ZADH2 Zinc binding alcohol dehydrogenase domain containing 2 in Oryctolagus cuniculus

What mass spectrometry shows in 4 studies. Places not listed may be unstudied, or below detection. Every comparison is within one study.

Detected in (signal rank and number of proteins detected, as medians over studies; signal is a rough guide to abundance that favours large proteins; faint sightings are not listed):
  liver (Oryctolagus cuniculus with Rabbit haemorrhagic disease virus); #160 of 1200 (1 study)
  liver; #260 of 800 (3 studies, 120 to 300)
  heart left ventricle; #1900 of 4300 (1 study)